# Homo sapiens RAB2A (Ras-related protein Rab-2A) [P61019] (entries 1 to 291 of 1167)

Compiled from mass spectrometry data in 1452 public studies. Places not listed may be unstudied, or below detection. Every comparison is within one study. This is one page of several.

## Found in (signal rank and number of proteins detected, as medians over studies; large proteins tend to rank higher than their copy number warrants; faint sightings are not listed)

* sperm — rank 44 of 2600 (9 studies, middle half 26 to 68)
* NCI-H660 cells — rank 140 of 9500 (1 study)
* 2-cell embryo — rank 140 of 6100 (1 study)
* iPSC-derived dopaminergic neurons — rank 180 of 8800 (1 study)
* OV231 cells — rank 180 of 7200 (1 study)
* germinal vesicle oocytes — rank 180 of 6000 (1 study)
* RH36 cells — rank 160 of 4300 (1 study)
* SW1463 cells — rank 240 of 8600 (1 study)
* N/TERT-1 keratinocytes — rank 210 of 6900 (1 study)
* hepatocyte-like cells — rank 150 of 3300 (1 study)
* HSMM-C3 cells — rank 180 of 4100 (1 study)
* PEO1 cells — rank 240 of 6300 (1 study)
* temporal cortex — rank 230 of 5300 (1 study)
* TT cells — rank 290 of 8100 (1 study)
* 451Lu cells — rank 200 of 4000 (1 study)
* VM-Cub-1 cells — rank 160 of 2400 (1 study)
* HCC1937 cells — rank 220 of 4100 (1 study)
* mammary xenograft tumor (Homo sapiens with Mus musculus) — rank 300 of 8100 (1 study)
* iPSC-derived cortical neurons — rank 260 of 5500 (2 studies, 220 to 290)
* HBLAK cells — rank 170 of 2400 (1 study)
* proximal tubular epithelial cells — rank 290 of 6400 (1 study)
* bladder cancer cell lines — rank 260 of 4900 (1 study)
* pheochromocytoma cells — rank 220 of 3600 (1 study)
* jejunal enterocytes — rank 290 of 6200 (1 study)
* hepatic progenitor cells — rank 220 of 3400 (1 study)
* EA.hy926 cells — rank 380 of 7900 (2 studies, 280 to 470)
* jejunal enteroids — rank 350 of 6700 (1 study)
* MEL202 R625G-DEG cells — rank 390 of 7900 (1 study)
* gingival fibroblasts (Homo sapiens with Human alphaherpesvirus 1) — rank 320 of 5200 (1 study)
* MOLM-13 cells — rank 310 of 4800 (4 studies, 170 to 570)
* iPSC-derived midbrain dopaminergic neurons — rank 360 of 6800 (2 studies, 320 to 400)
* NUGC-4 cells — rank 220 of 2300 (1 study)
* paraganglioma — rank 260 of 3500 (1 study)
* iPSC-derived astrocytes — rank 370 of 6800 (4 studies, 150 to 1700)
* pancreatic β-like cell spheroids — rank 220 of 2400 (1 study)
* H441 cells — rank 390 of 7600 (3 studies, 380 to 920)
* OE19 cells — rank 260 of 3200 (1 study)
* HCCLM3 cells — rank 350 of 5800 (1 study)
* cortical neurons — rank 210 of 2200 (1 study)
* craniopharyngioma — rank 280 of 3600 (1 study)
* semen — rank 160 of 1300 (2 studies, 100 to 220)
* articular chondrocytes — rank 390 of 7200 (1 study)
* Capan-2 cells — rank 330 of 4900 (1 study)
* ABC-1 cells — rank 270 of 3300 (1 study)
* CA1 region of hippocampus — rank 340 of 5300 (1 study)
* RD cells — rank 420 of 7700 (2 studies, 290 to 540)
* cultured cancer cells — rank 440 of 8300 (1 study)
* COR-L24 cells — rank 440 of 8500 (1 study)
* pancreatic tumor epithelium — rank 270 of 3200 (1 study)
* patient-derived tumoroids — rank 410 of 6600 (1 study)
* bile duct — rank 340 of 4600 (1 study)
* U251 cells — rank 370 of 5400 (3 studies, 330 to 500)
* KM12SM cells — rank 410 of 6700 (1 study)
* AC16 cells — rank 410 of 6500 (2 studies, 390 to 420)
* HMC3 cells — rank 460 of 8100 (2 studies, 440 to 480)
* adipocytes — rank 310 of 3700 (2 studies, 250 to 370)
* Huh7 cells (Homo sapiens with Dengue virus) — rank 220 of 1800 (1 study)
* Huh7 cells — rank 440 of 7000 (12 studies, middle half 350 to 810)
* HPAF-II cells — rank 370 of 4900 (1 study)
* entorhinal cortex — rank 370 of 4800 (1 study)
* brain — rank 360 of 4700 (5 studies, 220 to 500)
* bone marrow stromal stem cells — rank 320 of 3700 (1 study)
* jejunal mucosa — rank 430 of 6400 (1 study)
* HGEK-16 gingival keratinocytes (Homo sapiens with Aggregatibacter actinomycetemcomitans) — rank 310 of 3300 (1 study)
* IMR-90 cells — rank 470 of 7500 (1 study)
* HGEK-16 gingival keratinocytes (Homo sapiens with Aggregatibacter aphrophilus) — rank 310 of 3300 (1 study)
* Purkinje cells — rank 320 of 3400 (1 study)
* BT-20 cells — rank 430 of 6000 (2 studies, 290 to 580)
* kidney tubular epithelial cells — rank 540 of 9200 (1 study)
* substantia nigra — rank 320 of 3200 (4 studies, 230 to 460)
* WaGa cells (Homo sapiens with Merkel cell polyomavirus) — rank 360 of 4200 (1 study)
* PSN1 cells — rank 540 of 8900 (1 study)
* HMEC-1 cells — rank 330 of 3300 (1 study)
* MDA-MB-415 cells — rank 360 of 4000 (1 study)
* temporal lobe — rank 350 of 3800 (1 study)
* adrenal gland — rank 460 of 6300 (3 studies, 320 to 700)
* perirhinal cortex — rank 410 of 4900 (1 study)
* hepatic stellate cells — rank 470 of 6400 (1 study)
* 1411H cells — rank 270 of 2100 (1 study)
* differentiated neural progenitor cells — rank 460 of 5900 (1 study)
* neuroblastoma cells — rank 290 of 2300 (2 studies, 180 to 390)
* metastatic tumor — rank 270 of 2100 (1 study)
* granulosa cells — rank 380 of 4000 (4 studies, 150 to 930)
* SU.86.86 cells — rank 550 of 7900 (1 study)
* lentoid bodies — rank 580 of 8700 (1 study)
* LS1034 cells — rank 550 of 7900 (1 study)
* skin organoid epidermis — rank 520 of 7100 (1 study)
* parietal cortex — rank 380 of 3700 (1 study)
* OV81.2 cells — rank 530 of 7200 (1 study)
* HGEK-16 gingival keratinocytes — rank 350 of 3100 (1 study)
* LGG275 astrocytoma cells — rank 460 of 5300 (1 study)
* frontal lobe — rank 340 of 3000 (1 study)
* premotor cortex — rank 380 of 3700 (1 study)
* DKFZ-BT40 cells — rank 480 of 5600 (1 study)
* HGEK-16 gingival keratinocytes (Homo sapiens with Aggregatibacter aphrophilus with Aggregatibacter actinomycetemcomitans) — rank 370 of 3300 (1 study)
* cerebral organoids — rank 470 of 5400 (9 studies, middle half 370 to 800)
* trophectoderm-like cells — rank 600 of 8600 (1 study)
* thoracic aorta — rank 530 of 6800 (1 study)
* MV4-11 cells — rank 520 of 6300 (6 studies, 380 to 1500)
* MIA PaCa-2 cells — rank 470 of 5200 (10 studies, middle half 370 to 680)
* cerebral cortex — rank 490 of 5500 (5 studies, 400 to 560)
* endometrium — rank 410 of 4000 (1 study)
* SEM cells — rank 600 of 8100 (1 study)
* gastric cancer cell lines — rank 580 of 7500 (1 study)
* LPS141 cells — rank 600 of 8200 (1 study)
* NCH82 cells — rank 340 of 2600 (1 study)
* HPNE cells — rank 480 of 4900 (1 study)
* glioma stem cells — rank 570 of 7000 (3 studies, 540 to 780)
* iris — rank 360 of 2800 (1 study)
* meibomian gland carcinoma cells — rank 420 of 3800 (1 study)
* organotypic epidermis — rank 560 of 6700 (1 study)
* cholangiocytes — rank 590 of 7500 (1 study)
* BT-549 cells — rank 530 of 5900 (4 studies, 310 to 1400)
* iPSC-derived astrocytes (Homo sapiens with JC polyomavirus) — rank 600 of 7600 (1 study)
* A431 cells — rank 540 of 6200 (4 studies, 290 to 720)
* SW1990 cells — rank 580 of 7000 (1 study)
* OVCAR-8 cells — rank 540 of 6000 (3 studies, 530 to 1700)
* oocytes — rank 300 of 1900 (1 study)
* UMRC-2 cells — rank 340 of 2400 (1 study)
* PeTa cells — rank 420 of 3700 (1 study)
* induced hepatocytes — rank 530 of 5900 (1 study)
* adipose tissue mast cells — rank 380 of 3000 (1 study)
* LP-1 cells — rank 630 of 8100 (1 study)
* pancreatic islets — rank 480 of 4700 (3 studies, 480 to 750)
* HLE-B3 cells — rank 480 of 4600 (1 study)
* KG-1 cells — rank 550 of 6000 (1 study)
* neurons — rank 540 of 5800 (1 study)
* microglia — rank 600 of 7200 (1 study)
* CD4+ CAR-T cells — rank 510 of 5100 (1 study)
* OPM-2 cells — rank 650 of 8100 (1 study)
* Huh7 cells (Homo sapiens with Poliovirus) — rank 310 of 1800 (1 study)
* MFM223 and MDA-MB-231 cells — rank 600 of 6900 (1 study)
* A549 cells (Homo sapiens with Influenza A virus) — rank 610 of 7100 (4 studies, 530 to 720)
* WM239A cells — rank 620 of 7200 (1 study)
* Huh7 cells (Homo sapiens with Zika virus) — rank 310 of 1800 (1 study)
* pluripotent stem cell-derived neurons — rank 470 of 4100 (1 study)
* HCC827 cells — rank 490 of 4500 (2 studies, 420 to 570)
* neural stem cells — rank 670 of 8400 (2 studies, 360 to 980)
* subcutaneous adipose tissue — rank 410 of 3100 (4 studies, 350 to 1200)
* SK-N-BE(2)-C cells — rank 510 of 4700 (1 study)
* retinal pigment epithelium — rank 620 of 7100 (1 study)
* colorectal cancer organoids — rank 500 of 4600 (4 studies, 280 to 1300)
* KGN cells — rank 480 of 4100 (3 studies, 400 to 620)
* Panc-1 cells — rank 600 of 6600 (5 studies, 250 to 680)
* leukemic stem/progenitor cells — rank 660 of 7800 (1 study)
* neutrophils — rank 420 of 3100 (4 studies, 320 to 470)
* blastocyst — rank 580 of 5800 (1 study)
* skin tumor — rank 620 of 6500 (1 study)
* breast cell lines — rank 370 of 2300 (1 study)
* SK-MEL-2 cells — rank 690 of 8000 (1 study)
* U-87 MG cells — rank 550 of 5200 (4 studies, 470 to 650)
* enteroids — rank 610 of 6300 (1 study)
* oral squamous cell carcinoma — rank 520 of 4600 (1 study)
* hippocampus — rank 500 of 4100 (4 studies, 240 to 760)
* H1944 cells — rank 400 of 2700 (1 study)
* OVCAR-3 cells — rank 670 of 7300 (3 studies, 230 to 700)
* THP-1 macrophages — rank 550 of 4900 (9 studies, middle half 420 to 560)
* UPMM3 cells — rank 450 of 3200 (1 study)
* RERF-LC-KJ cells — rank 450 of 3300 (1 study)
* lung microvascular endothelial cells — rank 530 of 4600 (1 study)
* UPMM2 cells — rank 430 of 3000 (1 study)
* D283 Med cells — rank 770 of 9600 (1 study)
* colon goblet cells — rank 650 of 6800 (1 study)
* pluripotent stem cells — rank 600 of 5600 (1 study)
* NCI-H23 cells — rank 580 of 5400 (2 studies, 270 to 900)
* QH cells — rank 480 of 3500 (1 study)
* Ewing sarcoma cells — rank 690 of 7300 (1 study)
* SK-N-BE(2) cells — rank 650 of 6600 (2 studies, 520 to 780)
* midbrain organoids — rank 530 of 4400 (2 studies, 260 to 800)
* CuFi-5 cells — rank 490 of 3700 (1 study)
* KM12C cells — rank 660 of 6800 (1 study)
* white matter — rank 410 of 2600 (5 studies, 310 to 620)
* double-positive cells — rank 620 of 5800 (1 study)
* vagina (microbial community with Homo sapiens) — rank 180 of 520 (1 study)
* skin mast cells — rank 440 of 2900 (1 study)
* stratum corneum — rank 480 of 3500 (1 study)
* pancreas — rank 490 of 3600 (6 studies, 400 to 1100)
* liver sinusoidal endothelial cells — rank 680 of 6800 (1 study)
* teratoma — rank 480 of 3400 (1 study)
* MKN45 cells — rank 400 of 2400 (1 study)
* glioblastoma tumor — rank 460 of 3100 (1 study)
* valve interstitial cells — rank 710 of 7600 (1 study)
* HFE145 cells — rank 400 of 2400 (1 study)
* T47D cells — rank 570 of 4800 (7 studies, 330 to 2000)
* hTERT RPE-1 cells — rank 700 of 7100 (3 studies, 530 to 1900)
* CHLA-266 cells — rank 430 of 2700 (1 study)
* DKFZ-BT66 cells — rank 620 of 5700 (1 study)
* brain organoids (Homo sapiens with Oropouche virus) — rank 600 of 5200 (1 study)
* cardiac fibroblasts — rank 410 of 2400 (1 study)
* frontal cortex — rank 500 of 3700 (5 studies, 180 to 650)
* breast tumor — rank 550 of 4400 (6 studies, 230 to 890)
* HFF-1 cells (Homo sapiens with Human betaherpesvirus 5) — rank 600 of 5100 (1 study)
* mature monocyte-derived dendritic cells — rank 520 of 3800 (1 study)
* BPH1 cells — rank 340 of 1600 (1 study)
* cardiac organoids — rank 600 of 5000 (2 studies, 430 to 770)
* ileum — rank 510 of 3500 (1 study)
* HSC-6 cells — rank 480 of 3200 (1 study)
* ERα-CALUX cells — rank 590 of 4700 (1 study)
* mobilized peripheral blood CD34+ cells — rank 780 of 8300 (1 study)
* kidney tubulointerstitium — rank 710 of 6800 (1 study)
* pancreatic stellate cells — rank 560 of 4200 (1 study)
* OMM2.5 cells — rank 500 of 3400 (1 study)
* lung tumor — rank 590 of 4700 (5 studies, 320 to 930)
* cortical organoids — rank 600 of 4800 (5 studies, 380 to 870)
* fibroblastic foci — rank 450 of 2700 (1 study)
* A673 cells — rank 670 of 5900 (2 studies, 400 to 930)
* honeycomb cyst airway — rank 520 of 3500 (1 study)
* monocyte-derived macrophages — rank 540 of 3900 (10 studies, middle half 440 to 700)
* BT12 cells — rank 420 of 2400 (1 study)
* OECM-1 cells — rank 710 of 6700 (1 study)
* HT-29 cells — rank 730 of 7100 (6 studies, 340 to 1700)
* dermal fibroblasts — rank 620 of 5000 (9 studies, middle half 460 to 700)
* VCaP cells — rank 730 of 7100 (1 study)
* occipital cortex — rank 540 of 3800 (1 study)
* iPSC-derived microglia — rank 600 of 4800 (4 studies, 530 to 3600)
* brain microvascular endothelial cells — rank 610 of 4900 (5 studies, 380 to 1700)
* UM-UC-3 cells — rank 560 of 4100 (2 studies, 350 to 770)
* heart — rank 520 of 3500 (4 studies, 410 to 1000)
* induced neurons — rank 670 of 5900 (5 studies, 500 to 760)
* peripheral blood leukemia cells — rank 660 of 5600 (3 studies, 610 to 710)
* glioblastoma — rank 500 of 3200 (7 studies, 230 to 2500)
* blood neutrophils — rank 490 of 3100 (9 studies, middle half 420 to 550)
* glioblastoma stem cells — rank 480 of 2900 (2 studies, 150 to 810)
* HT-1080 cells — rank 730 of 6600 (4 studies, 480 to 1200)
* liver spheroids — rank 540 of 3700 (2 studies, 450 to 640)
* HFF-1 cells — rank 610 of 4700 (4 studies, 360 to 720)
* intestinal organoid monolayers (Homo sapiens with microbial community) — rank 720 of 6300 (1 study)
* ECRF24 cells — rank 520 of 3300 (1 study)
* A549 cells — rank 710 of 6300 (28 studies, middle half 580 to 820)
* MCF7 and T47D cells — rank 780 of 7400 (1 study)
* A-498 cells — rank 660 of 5300 (2 studies, 440 to 880)
* iPSC-derived cardiac cells — rank 750 of 6800 (1 study)
* peripheral blood AML blasts — rank 670 of 5500 (1 study)
* AML blasts — rank 690 of 5800 (2 studies, 650 to 730)
* skeletal muscle myotubes — rank 530 of 3400 (2 studies, 470 to 600)
* cytotrophoblast progenitor cells — rank 490 of 2900 (1 study)
* iPSC-derived cardiomyocytes — rank 620 of 4600 (8 studies, middle half 490 to 770)
* BEAS-2B cells — rank 460 of 2500 (3 studies, 410 to 860)
* iPSC-derived neurons — rank 740 of 6600 (5 studies, 260 to 770)
* aortic endothelial cells — rank 560 of 3700 (1 study)
* Caki-1 cells — rank 430 of 2200 (3 studies, 290 to 670)
* SUIT-2.028 cells — rank 380 of 1700 (1 study)
* monocyte-derived mature dendritic cells — rank 570 of 3900 (1 study)
* urothelial tumor cells — rank 560 of 3700 (1 study)
* 22Rv1 cells — rank 650 of 5100 (9 studies, middle half 480 to 1000)
* iPSC-derived macrophages — rank 620 of 4500 (4 studies, 430 to 720)
* transplanted colon organoids — rank 630 of 4700 (1 study)
* olfactory bulb — rank 480 of 2700 (1 study)
* KYSE-270 cells — rank 840 of 8300 (1 study)
* mitral valve — rank 500 of 3000 (1 study)
* myospheres — rank 460 of 2500 (1 study)
* HBEC3-KT cells — rank 630 of 4600 (1 study)
* ovarian tumor — rank 790 of 7300 (3 studies, 540 to 820)
* H1299 cells — rank 790 of 7300 (3 studies, 700 to 970)
* breast — rank 600 of 4200 (4 studies, 420 to 650)
* prostate — rank 470 of 2500 (3 studies, 430 to 640)
* NCI-H2030 cells — rank 750 of 6500 (2 studies, 700 to 790)
* myoblasts (Homo sapiens with Zika virus) — rank 530 of 3300 (1 study)
* tumor pericytes — rank 700 of 5600 (1 study)
* skin fibroblasts — rank 570 of 3800 (7 studies, 310 to 1700)
* OMM2.3 cells — rank 540 of 3300 (1 study)
* THP-1 cells (Homo sapiens with Semliki Forest virus) — rank 660 of 4900 (1 study)
* ovarian carcinoma — rank 620 of 4400 (1 study)
* SK-N-BE(2) cells (Homo sapiens with Human alphaherpesvirus 3) — rank 700 of 5600 (1 study)
* high-grade glioma — rank 640 of 4600 (1 study)
* ARPE-19 cells — rank 760 of 6600 (2 studies, 670 to 850)
* head and neck squamous cell carcinoma tumor — rank 900 of 9200 (1 study)
* monocyte-derived mature dendritic cells (Homo sapiens with Human alphaherpesvirus 1) — rank 590 of 3900 (1 study)
* SF188 cells — rank 500 of 2800 (1 study)
* gastric tumor tissue — rank 360 of 1500 (1 study)
* diffuse intrinsic pontine glioma cells — rank 480 of 2600 (1 study)
* bone marrow mesenchymal stromal cells — rank 660 of 4800 (2 studies, 580 to 730)
* intermediate monocytes — rank 610 of 4100 (1 study)
* AGS cells — rank 690 of 5300 (3 studies, 630 to 710)
* distal colon — rank 380 of 1600 (1 study)
* trophectoderm stem cells — rank 520 of 3000 (1 study)
* MKL-1 cells (Homo sapiens with Merkel cell polyomavirus) — rank 600 of 3900 (1 study)
* pancreatic tumor — rank 680 of 5100 (4 studies, 370 to 1300)
* monocyte-derived mature dendritic cells (Homo sapiens with Human alphaherpesvirus 2) — rank 590 of 3900 (1 study)
* anterior lens capsule — rank 710 of 5500 (1 study)
* placenta — rank 430 of 2000 (2 studies, 330 to 530)
* Patu-T cells — rank 500 of 2800 (1 study)
* SK-OV-3 cells — rank 600 of 3900 (3 studies, 440 to 1100)
* exocrine pancreas — rank 730 of 5800 (2 studies, 600 to 860)
* right atrial appendage — rank 600 of 3900 (1 study)
* soleus muscle — rank 660 of 4700 (2 studies, 210 to 1100)
* proximal colon — rank 380 of 1600 (1 study)
* mature monocyte-derived dendritic cells (Homo sapiens with human herpesvirus 1) — rank 590 of 3800 (1 study)
* mature monocyte-derived dendritic cells (Homo sapiens with human herpesvirus 2) — rank 600 of 3800 (1 study)
* A375R cells — rank 730 of 5600 (1 study)
* medulla oblongata — rank 520 of 2900 (1 study)